# Protein content of mouse cardiomyocytes [1-447 of 1342]

Mouse cardiomyocytes were profiled by dimethyl-labelling mass spectrometry as part of a study of KPP, a cryptide peptide cut from the C-terminus of hypotensin TsHpI, a venom peptide of the scorpion Tityus serrulatus that is vasodilatory and cardioprotective. Cells were left untreated or exposed to KPP for 5 or 30 minutes. The levels here pool all of these conditions and describe what the cells contain in general.

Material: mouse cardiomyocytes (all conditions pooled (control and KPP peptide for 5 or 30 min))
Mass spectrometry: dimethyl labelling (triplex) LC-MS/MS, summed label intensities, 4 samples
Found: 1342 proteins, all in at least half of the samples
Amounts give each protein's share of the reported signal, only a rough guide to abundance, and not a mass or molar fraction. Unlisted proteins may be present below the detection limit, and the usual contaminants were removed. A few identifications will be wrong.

symbol	description	share (%)
Myh6	Myosin-6	21
Atp5f1b	ATP synthase F(1) complex catalytic subunit beta, mitochondrial	5.1
Ttn	Titin	3.9
Actc1	Actin, alpha cardiac muscle 1	3.8
Myl3	Myosin light chain 3	3.1
Myl2	Myosin regulatory light chain 2, ventricular/cardiac muscle isoform	2.8
Atp5f1a	ATP synthase F(1) complex subunit alpha, mitochondrial	2.7
Slc25a4	ADP/ATP translocase 1	2.4
Hadha	Trifunctional enzyme subunit alpha, mitochondrial	1.8
Aco2	Aconitate hydratase, mitochondrial	1.6
Tpm1	Tropomyosin alpha-1 chain	1.4
Gapdh	Glyceraldehyde-3-phosphate dehydrogenase	1.3
Atp2a2	Sarcoplasmic/endoplasmic reticulum calcium ATPase 2	1.2
Ckmt2	Creatine kinase S-type, mitochondrial	1.1
Idh2	Isocitrate dehydrogenase [NADP], mitochondrial	1.1
Tnnt2	Troponin T, cardiac muscle	0.91
Atp5po	ATP synthase peripheral stalk subunit OSCP, mitochondrial	0.88
Mdh2	Malate dehydrogenase, mitochondrial	0.87
Mtco2	Cytochrome c oxidase subunit 2	0.82
Actn2	Alpha-actinin-2	0.82
Hadhb	Trifunctional enzyme subunit beta, mitochondrial	0.78
Ogdh	2-oxoglutarate dehydrogenase complex component E1	0.76
Ckm	Creatine kinase M-type	0.75
Acaa2	3-ketoacyl-CoA thiolase, mitochondrial	0.74
Uqcrc2	Cytochrome b-c1 complex subunit 2, mitochondrial	0.73
Mybpc3	Myosin-binding protein C, cardiac-type	0.7
Srl	Sarcalumenin	0.65
Hadh	Hydroxyacyl-coenzyme A dehydrogenase, mitochondrial	0.64
Mb	Myoglobin	0.61
Acadl	Long-chain specific acyl-CoA dehydrogenase, mitochondrial	0.6
Cycs	Cytochrome c, somatic	0.59
Acadvl	Very long-chain specific acyl-CoA dehydrogenase, mitochondrial	0.59
Cs	Citrate synthase, mitochondrial	0.55
Fh	Fumarate hydratase, mitochondrial	0.54
Tnni3	Troponin I, cardiac muscle	0.54
Got2	Aspartate aminotransferase, mitochondrial	0.53
Etfa	Electron transfer flavoprotein subunit alpha, mitochondrial	0.51
Atp5pd	ATP synthase peripheral stalk subunit d, mitochondrial	0.47
Uqcrc1	Cytochrome b-c1 complex subunit 1, mitochondrial	0.44
Eno3	Beta-enolase	0.44
Acadm	Medium-chain specific acyl-CoA dehydrogenase, mitochondrial	0.43
Des	Desmin	0.43
Fabp3	Fatty acid-binding protein, heart	0.42
Pdhb	Pyruvate dehydrogenase E1 component subunit beta, mitochondrial	0.39
Cox5a	Cytochrome c oxidase subunit 5A, mitochondrial	0.39
Ndufs1	NADH-ubiquinone oxidoreductase 75 kDa subunit, mitochondrial	0.38
Ldhb	L-lactate dehydrogenase B chain	0.37
Atp5pb	ATP synthase peripheral stalk subunit b, mitochondrial	0.36
Hspd1	60 kDa heat shock protein, mitochondrial	0.34
Acat1	Acetyl-CoA acetyltransferase, mitochondrial	0.33
Decr1	2,4-dienoyl-CoA reductase [(3E)-enoyl-CoA-producing], mitochondrial	0.33
Mdh1	Malate dehydrogenase, cytoplasmic	0.33
Vdac1	Non-selective voltage-gated ion channel VDAC1	0.33
Acsl1	Long-chain-fatty-acid--CoA ligase 1	0.31
Atp5f1c	ATP synthase F(1) complex subunit gamma, mitochondrial	0.3
Idh3a	Isocitrate dehydrogenase [NAD] subunit alpha, mitochondrial	0.29
Sdha	Succinate dehydrogenase [ubiquinone] flavoprotein subunit, mitochondrial	0.28
Slc25a3	Solute carrier family 25 member 3	0.28
Got1	Aspartate aminotransferase, cytoplasmic	0.28
Aldoa	Fructose-bisphosphate aldolase A	0.28
Casq2	Calsequestrin-2	0.28
Ndufa9	NADH dehydrogenase [ubiquinone] 1 alpha subcomplex subunit 9, mitochondrial	0.27
Pdha1	Pyruvate dehydrogenase E1 component subunit alpha, somatic form, mitochondrial	0.26
Ndufa10	NADH dehydrogenase [ubiquinone] 1 alpha subcomplex subunit 10, mitochondrial	0.25
Dlat	Dihydrolipoyllysine-residue acetyltransferase component of pyruvate dehydrogenase complex, mitochondrial	0.25
Slc25a11	Mitochondrial 2-oxoglutarate/malate carrier protein	0.25
Sdhb	Succinate dehydrogenase [ubiquinone] iron-sulfur subunit, mitochondrial	0.24
Ndufs2	NADH dehydrogenase [ubiquinone] iron-sulfur protein 2, mitochondrial	0.24
Tubb4b	Tubulin beta-4B chain	0.24
Sucla2	Succinate--CoA ligase [ADP-forming] subunit beta, mitochondrial	0.24
Etfb	Electron transfer flavoprotein subunit beta	0.23
Pygm	Glycogen phosphorylase, muscle form	0.23
Hist1h2bp/H2bc12/H2bc4/…	Histone H2B type 1-P	0.23
Cyc1	Cytochrome c1, heme protein, mitochondrial	0.23
Eci1	Enoyl-CoA delta isomerase 1, mitochondrial	0.23
Dld	Dihydrolipoyl dehydrogenase, mitochondrial	0.23
Ndufs3	NADH dehydrogenase [ubiquinone] iron-sulfur protein 3, mitochondrial	0.22
Acads	Short-chain specific acyl-CoA dehydrogenase, mitochondrial	0.22
Hspa9	Stress-70 protein, mitochondrial	0.22
Oxct1	Succinyl-CoA:3-ketoacid coenzyme A transferase 1, mitochondrial	0.21
Pkm	Pyruvate kinase PKM	0.2
H4c1	Histone H4	0.2
Idh3g	Isocitrate dehydrogenase [NAD] subunit gamma 1, mitochondrial	0.2
Sod2	Superoxide dismutase [Mn], mitochondrial	0.2
Cox4i1	Cytochrome c oxidase subunit 4 isoform 1, mitochondrial	0.2
Eef1a2	Elongation factor 1-alpha 2	0.19
Immt	MICOS complex subunit Mic60	0.19
Myom1	Myomesin-1	0.19
Ndufv1	NADH dehydrogenase [ubiquinone] flavoprotein 1, mitochondrial	0.19
Ndufa13	NADH dehydrogenase [ubiquinone] 1 alpha subcomplex subunit 13	0.19
Tufm	Elongation factor Tu, mitochondrial	0.18
Ryr2	Ryanodine receptor 2	0.18
Cpt1b	Carnitine O-palmitoyltransferase 1, muscle isoform	0.17
Gatd3	Glutamine amidotransferase-like class 1 domain-containing protein 3, mitochondrial	0.17
Uqcrfs1	Cytochrome b-c1 complex subunit Rieske, mitochondrial	0.17
Cox6a2	Cytochrome c oxidase subunit 6A2, mitochondrial	0.17
Prdx5	Peroxiredoxin-5, mitochondrial	0.17
Ak1	Adenylate kinase isoenzyme 1	0.17
Gpi	Glucose-6-phosphate isomerase	0.16
Ndufa4	Cytochrome c oxidase subunit NDUFA4	0.16
Myh7	Myosin-7	0.16
Atp5me	ATP synthase F(0) complex subunit e, mitochondrial	0.16
Etfdh	Electron transfer flavoprotein-ubiquinone oxidoreductase, mitochondrial	0.15
Ndufv2	NADH dehydrogenase [ubiquinone] flavoprotein 2, mitochondrial	0.15
Slc25a12	Electrogenic aspartate/glutamate antiporter SLC25A12, mitochondrial	0.15
Anxa6	Annexin A6	0.14
Ldha	L-lactate dehydrogenase A chain	0.14
Atp5mf	ATP synthase F(0) complex subunit f, mitochondrial	0.14
Ndufb10	NADH dehydrogenase [ubiquinone] 1 beta subcomplex subunit 10	0.14
Tpi1	Triosephosphate isomerase	0.14
Myh4	Myosin-4	0.13
Cpt2	Carnitine O-palmitoyltransferase 2, mitochondrial	0.13
Pgk1	Phosphoglycerate kinase 1	0.13
Atp1a1	Sodium/potassium-transporting ATPase subunit alpha-1	0.13
Dlst	Dihydrolipoyllysine-residue succinyltransferase component of 2-oxoglutarate dehydrogenase complex, mitochondrial	0.13
Echs1	Enoyl-CoA hydratase, mitochondrial	0.12
Slc25a13	Electrogenic aspartate/glutamate antiporter SLC25A13, mitochondrial	0.12
Hspa8	Heat shock cognate 71 kDa protein	0.12
Prdx3	Thioredoxin-dependent peroxide reductase, mitochondrial	0.11
Suclg1	Succinate--CoA ligase [ADP/GDP-forming] subunit alpha, mitochondrial	0.11
Trim72	Tripartite motif-containing protein 72	0.1
Acss1	Acetyl-coenzyme A synthetase 2-like, mitochondrial	0.1
Acot2	Acyl-coenzyme A thioesterase 2, mitochondrial	0.1
Ldb3	LIM domain-binding protein 3	0.1
Cox6c	Cytochrome c oxidase subunit 6C	0.1
Ndrg2	Protein NDRG2	0.1
Ech1	Delta(3,5)-Delta(2,4)-dienoyl-CoA isomerase, mitochondrial	0.099
Aldh6a1	Methylmalonate-semialdehyde/malonate-semialdehyde dehydrogenase [acylating], mitochondrial	0.099
Myoz2	Myozenin-2	0.099
Cd36	Platelet glycoprotein 4	0.097
Tuba1b	Tubulin alpha-1B chain	0.097
Cryab	Alpha-crystallin B chain	0.094
Cox7a1	Cytochrome c oxidase subunit 7A1, mitochondrial	0.094
Uqcr10	Cytochrome b-c1 complex subunit 9	0.093
Atp5pf	ATP synthase peripheral stalk subunit F6, mitochondrial	0.092
Ndufb4	NADH dehydrogenase [ubiquinone] 1 beta subcomplex subunit 4	0.091
Phb2	Prohibitin-2	0.089
Ndufa12	NADH dehydrogenase [ubiquinone] 1 alpha subcomplex subunit 12	0.088
Pygb	Glycogen phosphorylase, brain form	0.087
Ndufs8	NADH dehydrogenase [ubiquinone] iron-sulfur protein 8, mitochondrial	0.087
Pfkm	ATP-dependent 6-phosphofructokinase, muscle type	0.085
Uqcrq	Cytochrome b-c1 complex subunit 8	0.085
Vdac3	Non-selective voltage-gated ion channel VDAC3	0.084
Uqcrb	Cytochrome b-c1 complex subunit 7	0.084
Mpc2	Mitochondrial pyruvate carrier 2	0.084
Sptan1	Spectrin alpha chain, non-erythrocytic 1	0.083
Acot13	Acyl-coenzyme A thioesterase 13	0.083
Pgam2	Phosphoglycerate mutase 2	0.08
Tpm3	Tropomyosin alpha-3 chain	0.079
Lama2	Laminin subunit alpha-2	0.079
Nme2	Nucleoside diphosphate kinase B	0.079
Aldh2	Aldehyde dehydrogenase, mitochondrial	0.079
Hspe1	10 kDa heat shock protein, mitochondrial	0.077
Ndufs6	NADH dehydrogenase [ubiquinone] iron-sulfur protein 6, mitochondrial	0.077
Lrpprc	Leucine-rich PPR motif-containing protein, mitochondrial	0.074
Ndufb9	NADH dehydrogenase [ubiquinone] 1 beta subcomplex subunit 9	0.074
Vdac2	Non-selective voltage-gated ion channel VDAC2	0.074
Cox5b	Cytochrome c oxidase subunit 5B, mitochondrial	0.073
Actg1	Actin, cytoplasmic 2	0.073
Hsd17b10	3-hydroxyacyl-CoA dehydrogenase type-2	0.073
Atp5mg	ATP synthase F(0) complex subunit g, mitochondrial	0.071
Hsp90ab1	Heat shock protein HSP 90-beta	0.068
Mtnd1	NADH-ubiquinone oxidoreductase chain 1	0.067
Ndufa6	NADH dehydrogenase [ubiquinone] 1 alpha subcomplex subunit 6	0.066
Hsdl2	Hydroxysteroid dehydrogenase-like protein 2	0.066
Myh3	Myosin-3	0.066
Fabp4	Fatty acid-binding protein, adipocyte	0.065
Crat	Carnitine O-acetyltransferase	0.065
Vcl	Vinculin	0.065
Hibch	3-hydroxyisobutyryl-CoA hydrolase, mitochondrial	0.064
Phb1	Prohibitin 1	0.063
Ephx2	Bifunctional epoxide hydrolase 2	0.063
Nipsnap2	Protein NipSnap homolog 2	0.063
Ivd	Isovaleryl-CoA dehydrogenase, mitochondrial	0.063
Mtco1	Cytochrome c oxidase subunit 1	0.061
Ywhae	14-3-3 protein epsilon	0.06
Ndufb6	NADH dehydrogenase [ubiquinone] 1 beta subcomplex subunit 6	0.06
Coq8a	Atypical kinase COQ8A, mitochondrial	0.059
Dsp	Desmoplakin	0.058
Ndufc2	NADH dehydrogenase [ubiquinone] 1 subunit C2	0.058
Lonp1	Lon protease homolog, mitochondrial	0.058
Peli3	E3 ubiquitin-protein ligase pellino homolog 3	0.057
Tnnc1	Troponin C, slow skeletal and cardiac muscles	0.057
Ndufa3	NADH dehydrogenase [ubiquinone] 1 alpha subcomplex subunit 3	0.057
Coq9	Ubiquinone biosynthesis protein COQ9, mitochondrial	0.057
Sptbn1	Spectrin beta chain, non-erythrocytic 1	0.055
Aifm1	Apoptosis-inducing factor 1, mitochondrial	0.055
Pccb	Propionyl-CoA carboxylase beta chain, mitochondrial	0.055
Ndufb5	NADH dehydrogenase [ubiquinone] 1 beta subcomplex subunit 5, mitochondrial	0.054
Vcp	Transitional endoplasmic reticulum ATPase	0.053
Cox6b1	Cytochrome c oxidase subunit 6B1	0.051
Hspa5	Endoplasmic reticulum chaperone BiP	0.051
H3c2/H3c1	Histone H3.2	0.05
Gstm1	Glutathione S-transferase Mu 1	0.05
Plec	Plectin	0.048
Tmod1	Tropomodulin-1	0.048
Cox6a1	Cytochrome c oxidase subunit 6A1, mitochondrial	0.047
Ywhag	14-3-3 protein gamma	0.047
Mrpl41	Large ribosomal subunit protein mL41	0.046
Pebp1	Phosphatidylethanolamine-binding protein 1	0.046
Akr1b1	Aldo-keto reductase family 1 member B1	0.046
Hk2	Hexokinase-2	0.045
Ndufs4	NADH dehydrogenase [ubiquinone] iron-sulfur protein 4, mitochondrial	0.044
Pgm1	Phosphoglucomutase-1	0.044
Samm50	Sorting and assembly machinery component 50 homolog	0.044
Smyd1	Histone-lysine N-methyltransferase Smyd1	0.043
Mtch2	Mitochondrial carrier homolog 2	0.042
Ehd2	EH domain-containing protein 2	0.041
Slc25a5	ADP/ATP translocase 2	0.041
Eef2	Elongation factor 2	0.039
Slc25a20	Mitochondrial carnitine/acylcarnitine carrier protein	0.039
Ppia	Peptidyl-prolyl cis-trans isomerase A	0.038
Ndufb8	NADH dehydrogenase [ubiquinone] 1 beta subcomplex subunit 8, mitochondrial	0.038
C1qbp	Complement component 1 Q subcomponent-binding protein, mitochondrial	0.037
Mtnd5	NADH-ubiquinone oxidoreductase chain 5	0.037
Ndufs7	NADH dehydrogenase [ubiquinone] iron-sulfur protein 7, mitochondrial	0.036
Vwa8	von Willebrand factor A domain-containing protein 8	0.036
Oat	Ornithine aminotransferase, mitochondrial	0.036
Eno1	Alpha-enolase	0.036
Ndufs5	NADH dehydrogenase [ubiquinone] iron-sulfur protein 5	0.035
Ndufab1	Acyl carrier protein, mitochondrial	0.035
H2ac20/Hist2h2aa1	Histone H2A type 2-C	0.034
Csrp3	Cysteine and glycine-rich protein 3	0.034
Ppif	Peptidyl-prolyl cis-trans isomerase F, mitochondrial	0.033
Mgst3	Glutathione S-transferase 3, mitochondrial	0.033
Hibadh	3-hydroxyisobutyrate dehydrogenase, mitochondrial	0.033
Nid1	Nidogen-1	0.032
Gstk1	Glutathione S-transferase kappa 1	0.032
Coq7	NADPH-dependent 3-demethoxyubiquinone 3-hydroxylase, mitochondrial	0.031
Opa1	Dynamin-like GTPase OPA1, mitochondrial	0.031
Hint2	Adenosine 5'-monophosphoramidase HINT2	0.03
Ndufv3	NADH dehydrogenase [ubiquinone] flavoprotein 3, mitochondrial	0.029
Ndufa8	NADH dehydrogenase [ubiquinone] 1 alpha subcomplex subunit 8	0.029
Pcca	Propionyl-CoA carboxylase alpha chain, mitochondrial	0.029
Atp5f1d	ATP synthase F(1) complex subunit delta, mitochondrial	0.029
Pdlim5	PDZ and LIM domain protein 5	0.028
Hhatl	Protein-cysteine N-palmitoyltransferase HHAT-like protein	0.028
Selenbp1/Selenbp2	Methanethiol oxidase	0.027
S100a1	Protein S100-A1	0.027
Acad10	Acyl-CoA dehydrogenase family member 10	0.027
Pfn1	Profilin-1	0.027
Prdx2	Peroxiredoxin-2	0.027
Mtatp8	ATP synthase F(0) complex subunit 8	0.026
Me3	NADP-dependent malic enzyme, mitochondrial	0.026
Uqcrh	Cytochrome b-c1 complex subunit 6, mitochondrial	0.026
Dbi	Acyl-CoA-binding protein	0.026
Obscn	Obscurin	0.025
Macrod1	ADP-ribose glycohydrolase MACROD1	0.025
Letm1	Mitochondrial proton/calcium exchanger protein	0.025
Ndufa5	NADH dehydrogenase [ubiquinone] 1 alpha subcomplex subunit 5	0.025
Pdk2	[Pyruvate dehydrogenase (acetyl-transferring)] kinase isozyme 2, mitochondrial	0.025
Dmd	Dystrophin	0.024
Tuba4a	Tubulin alpha-4A chain	0.024
Nebl	Nebulette	0.024
Hk1	Hexokinase-1	0.024
Capza2	F-actin-capping protein subunit alpha-2	0.024
Ndufa2	NADH dehydrogenase [ubiquinone] 1 alpha subcomplex subunit 2	0.024
Ndufb3	NADH dehydrogenase [ubiquinone] 1 beta subcomplex subunit 3	0.024
Ndufb1	NADH dehydrogenase [ubiquinone] 1 beta subcomplex subunit 1	0.023
Apool	MICOS complex subunit Mic27	0.023
Rpl10/Rpl10l	Large ribosomal subunit protein uL16	0.023
Bckdha	2-oxoisovalerate dehydrogenase subunit alpha, mitochondrial	0.023
Cltc	Clathrin heavy chain 1	0.023
Park7	Parkinson disease protein 7 homolog	0.023
Crip2	Cysteine-rich protein 2	0.023
Ctsd	Cathepsin D	0.022
Coq6	Ubiquinone biosynthesis monooxygenase COQ6, mitochondrial	0.022
Mpc1	Mitochondrial pyruvate carrier 1	0.022
Flnc	Filamin-C	0.022
Apoo	MICOS complex subunit Mic26	0.022
Atp5mk	ATP synthase F(0) complex subunit k, mitochondrial	0.022
Cisd1	CDGSH iron-sulfur domain-containing protein 1	0.022
Gdi2	Rab GDP dissociation inhibitor beta	0.022
Bcat2	Branched-chain-amino-acid aminotransferase, mitochondrial	0.022
Dync1h1	Cytoplasmic dynein 1 heavy chain 1	0.022
Prdx6	Peroxiredoxin-6	0.021
Ndufa11	NADH dehydrogenase [ubiquinone] 1 alpha subcomplex subunit 11	0.021
Serpinh1	Serpin H1	0.021
Mccc1	Methylcrotonoyl-CoA carboxylase subunit alpha, mitochondrial	0.021
Dbt	Lipoamide acyltransferase component of branched-chain alpha-keto acid dehydrogenase complex, mitochondrial	0.021
Ptges2	Prostaglandin E synthase 2	0.02
Dnm1l	Dynamin-1-like protein	0.02
Dhrs4	Dehydrogenase/reductase SDR family member 4	0.02
Sdhc	Succinate dehydrogenase cytochrome b560 subunit, mitochondrial	0.02
Jup	Junction plakoglobin	0.02
Suclg2	Succinate--CoA ligase [GDP-forming] subunit beta, mitochondrial	0.02
Rplp1	Large ribosomal subunit protein P1	0.02
Trap1	Heat shock protein 75 kDa, mitochondrial	0.02
Ndufb11	NADH dehydrogenase [ubiquinone] 1 beta subcomplex subunit 11, mitochondrial	0.02
Glud1	Glutamate dehydrogenase 1, mitochondrial	0.02
Rpsa	Small ribosomal subunit protein uS2	0.02
Hspb6	Heat shock protein beta-6	0.02
Rpl4	Large ribosomal subunit protein uL4	0.02
Gcdh	Glutaryl-CoA dehydrogenase, mitochondrial	0.019
Acad9	Complex I assembly factor ACAD9, mitochondrial	0.019
Rtn4ip1	NAD(P)H oxidoreductase RTN4IP1, mitochondrial	0.019
Lamc1	Laminin subunit gamma-1	0.019
Mtnd4	NADH-ubiquinone oxidoreductase chain 4	0.019
Clybl	Citramalyl-CoA lyase, mitochondrial	0.019
Aldh4a1	Delta-1-pyrroline-5-carboxylate dehydrogenase, mitochondrial	0.019
Ctnna1	Catenin alpha-1	0.019
Auh	Methylglutaconyl-CoA hydratase, mitochondrial	0.018
Ppa2	Inorganic pyrophosphatase 2, mitochondrial	0.018
Iars2	Isoleucine--tRNA ligase, mitochondrial	0.018
Ndufb7	NADH dehydrogenase [ubiquinone] 1 beta subcomplex subunit 7	0.018
Lamb1	Laminin subunit beta-1	0.018
Mtx2	Metaxin-2	0.018
Rps3	Small ribosomal subunit protein uS3	0.018
Ak2	Adenylate kinase 2, mitochondrial	0.017
Ehd1	EH domain-containing protein 1	0.017
Mccc2	Methylcrotonoyl-CoA carboxylase beta chain, mitochondrial	0.017
Gstp1/Gstp2	Glutathione S-transferase P 1	0.017
Ppp2r1a	Serine/threonine-protein phosphatase 2A 65 kDa regulatory subunit A alpha isoform	0.017
Hspb1	Heat shock protein beta-1	0.017
Cox7c	Cytochrome c oxidase subunit 7C, mitochondrial	0.017
Cavin1	Caveolae-associated protein 1	0.017
Nampt	Nicotinamide phosphoribosyltransferase	0.016
Prdx1	Peroxiredoxin-1	0.016
Uba52/Rps27a/Ubb/…	Ubiquitin-ribosomal protein eL40 fusion protein	0.016
Wdr1	WD repeat-containing protein 1	0.016
Rmdn1	Regulator of microtubule dynamics protein 1	0.016
Atp5f1e	ATP synthase F(1) complex subunit epsilon, mitochondrial	0.016
Acadsb	Short/branched chain specific acyl-CoA dehydrogenase, mitochondrial	0.016
Msn	Moesin	0.016
Uba1	Ubiquitin-like modifier-activating enzyme 1	0.016
Eci2	Enoyl-CoA delta isomerase 2	0.016
H1-2	Histone H1.2	0.016
Sod1	Superoxide dismutase [Cu-Zn]	0.016
Rplp2	Large ribosomal subunit protein P2	0.015
Akr7a2	Aflatoxin B1 aldehyde reductase member 2	0.015
Vim	Vimentin	0.015
Nceh1	Neutral cholesterol ester hydrolase 1	0.015
Atp1b1	Sodium/potassium-transporting ATPase subunit beta-1	0.015
H1-0	Histone H1.0	0.015
Fam162a	Protein FAM162A	0.015
Apobec2	C->U-editing enzyme APOBEC-2	0.015
Mtfp1	Mitochondrial fission process protein 1	0.015
Sorbs1	Sorbin and SH3 domain-containing protein 1	0.015
Pdhx	Pyruvate dehydrogenase protein X component, mitochondrial	0.015
Micos13	MICOS complex subunit MIC13	0.014
Aldh5a1	Succinate-semialdehyde dehydrogenase, mitochondrial	0.014
Pdia3	Protein disulfide-isomerase A3	0.014
Hint1	Adenosine 5'-monophosphoramidase HINT1	0.014
Ywhaz	14-3-3 protein zeta/delta	0.014
Ak3	GTP:AMP phosphotransferase AK3, mitochondrial	0.014
Ugp2	UTP--glucose-1-phosphate uridylyltransferase	0.014
Hspb7	Heat shock protein beta-7	0.014
Lap3	Cytosol aminopeptidase	0.014
Rpl31	Large ribosomal subunit protein eL31	0.014
Anxa5	Annexin A5	0.013
Abhd11	sn-1-specific diacylglycerol lipase ABHD11	0.013
Hnrnpa2b1	Heterogeneous nuclear ribonucleoproteins A2/B1	0.013
Cfl2	Cofilin-2	0.013
Ablim1	Actin-binding LIM protein 1	0.013
Tsfm	Elongation factor Ts, mitochondrial	0.013
Ces1d	Carboxylesterase 1D	0.013
Mcee	Methylmalonyl-CoA epimerase, mitochondrial	0.013
Mmut	Methylmalonyl-CoA mutase, mitochondrial	0.013
Rtn2	Reticulon-2	0.013
Adhfe1	Hydroxyacid-oxoacid transhydrogenase, mitochondrial	0.013
Sorbs2	Sorbin and SH3 domain-containing protein 2	0.013
Grhpr	Glyoxylate reductase/hydroxypyruvate reductase	0.012
Ndufa7	NADH dehydrogenase [ubiquinone] 1 alpha subcomplex subunit 7	0.012
Ube2n	Ubiquitin-conjugating enzyme E2 N	0.012
Chchd3	MICOS complex subunit Mic19	0.012
Hsp90b1	Endoplasmin	0.012
Hmgcl	Hydroxymethylglutaryl-CoA lyase, mitochondrial	0.012
Cbr4	3-oxoacyl-[acyl-carrier-protein] reductase	0.012
Timm44	Mitochondrial import inner membrane translocase subunit TIM44	0.012
Adprhl1	Inactive ADP-ribosyltransferase ARH2	0.011
Cav1	Caveolin-1	0.011
Hsd17b8	(3R)-3-hydroxyacyl-CoA dehydrogenase	0.011
Isoc2a	Isochorismatase domain-containing protein 2A	0.011
Mlycd	Malonyl-CoA decarboxylase, mitochondrial	0.011
Afg1l	AFG1-like ATPase	0.011
Cox7a2	Cytochrome c oxidase subunit 7A2, mitochondrial	0.01
Rab1a	Ras-related protein Rab-1A	0.01
Sdr39u1	Epimerase family protein SDR39U1	0.01
Myh9	Myosin-9	0.01
Gfm1	Elongation factor G, mitochondrial	0.01
Bag3	BAG family molecular chaperone regulator 3	0.01
Eif3a	Eukaryotic translation initiation factor 3 subunit A	0.01
Canx	Calnexin	0.01
Arf1/Arf3/Arf2	ADP-ribosylation factor 1	0.01
Grpel1	GrpE protein homolog 1, mitochondrial	0.01
Fhl2	Four and a half LIM domains protein 2	0.0099
Tgm2	Protein-glutamine gamma-glutamyltransferase 2	0.0098
Ran	GTP-binding nuclear protein Ran	0.0098
Bdh1	D-beta-hydroxybutyrate dehydrogenase, mitochondrial	0.0091
Rpl21	Large ribosomal subunit protein eL21	0.009
Ddt	D-dopachrome decarboxylase	0.0089
Pdk4	[Pyruvate dehydrogenase (acetyl-transferring)] kinase isozyme 4, mitochondrial	0.0089
Pln	Phospholamban	0.0087
Coq3	Ubiquinone biosynthesis O-methyltransferase, mitochondrial	0.0087
Myh7b	Myosin-7B	0.0086
Mrrf	Ribosome-recycling factor, mitochondrial	0.0086
Cavin2	Caveolae-associated protein 2	0.0086
Lmna	Prelamin-A/C	0.0086
Calm3/Calm2/Calm1	Calmodulin-3	0.0084
Ehd4	EH domain-containing protein 4	0.0083
Eif5a/Eif5a2	Eukaryotic translation initiation factor 5A-1	0.0083
Acaa1a/Acaa1b	3-ketoacyl-CoA thiolase A, peroxisomal	0.0083
Kgd4	Alpha-ketoglutarate dehydrogenase component 4	0.0082
Spr	Sepiapterin reductase	0.0081
Gsto1	Glutathione S-transferase omega-1	0.008
Rpl6	Large ribosomal subunit protein eL6	0.008
Acsf2	Medium-chain acyl-CoA ligase ACSF2, mitochondrial	0.008
Sgcg	Gamma-sarcoglycan	0.008
Slc2a4	Solute carrier family 2, facilitated glucose transporter member 4	0.0079
Pgam1	Phosphoglycerate mutase 1	0.0078
Atad1	Outer mitochondrial transmembrane helix translocase	0.0078
Bphl	Serine hydrolase BPHL	0.0077
Endog	Endonuclease G, mitochondrial	0.0077
Hnrnpk	Heterogeneous nuclear ribonucleoprotein K	0.0077
Glo1	Lactoylglutathione lyase	0.0076
Dnaja3	DnaJ homolog subfamily A member 3, mitochondrial	0.0076
P4hb	Protein disulfide-isomerase	0.0075
Anxa2	Annexin A2	0.0073
Bckdhb	2-oxoisovalerate dehydrogenase subunit beta, mitochondrial	0.0072
Dnajc11	DnaJ homolog subfamily C member 11	0.0071
Bsg	Basigin	0.0071
Lpl	Lipoprotein lipase	0.0071
Lamb2	Laminin subunit beta-2	0.007
Plin3	Perilipin-3	0.007
Pgls	6-phosphogluconolactonase	0.007
Ckb	Creatine kinase B-type	0.0069
Tpt1	Translationally-controlled tumor protein	0.0069
Mpi	Mannose-6-phosphate isomerase	0.0069
Rps24	Small ribosomal subunit protein eS24	0.0067
Hspa4	Heat shock 70 kDa protein 4	0.0067
Rps7	Small ribosomal subunit protein eS7	0.0067
Coq5	2-methoxy-6-polyprenyl-1,4-benzoquinol methylase, mitochondrial	0.0065
Bcl2l13	Bcl-2-like protein 13	0.0065
Rps2	Small ribosomal subunit protein uS5	0.0065
Abcb8	Mitochondrial potassium channel ATP-binding subunit	0.0065
Rps4x	Small ribosomal subunit protein eS4	0.0065
mt-Nd2	NADH-ubiquinone oxidoreductase chain 2	0.0065
Tmem38a	Trimeric intracellular cation channel type A	0.0064
Coq10b	Coenzyme Q-binding protein COQ10 homolog B, mitochondrial	0.0064
Fahd2a	Oxaloacetate tautomerase Fahd2a, mitochondrial	0.0064
Fis1	Mitochondrial fission 1 protein	0.0064
Pdk1	[Pyruvate dehydrogenase (acetyl-transferring)] kinase isozyme 1, mitochondrial	0.0063
Idh1	Isocitrate dehydrogenase [NADP] cytoplasmic	0.0063
Rps13	Small ribosomal subunit protein uS15	0.0063
Myo18a	Unconventional myosin-XVIIIa	0.0062
Nudt8	Mitochondrial coenzyme A diphosphatase NUDT8	0.0062
Acot9/Acot10	Acyl-coenzyme A thioesterase 9, mitochondrial	0.0061

Sarcomeric proteins lead the list: alpha-myosin heavy chain (Myh6, the main heavy chain of the adult mouse ventricle), cardiac actin, the ventricular light chains Myl2 and Myl3, and cardiac troponins T and I. Most of the other high-ranking proteins are mitochondrial: ATP synthase subunits, the ADP/ATP translocase and many fatty acid beta-oxidation enzymes (Hadha, Hadhb, Acadl, Acadvl, Acaa2). This fits the heart's heavy reliance on oxidising fatty acids. Values are each protein's share of the total protein signal, not absolute amounts.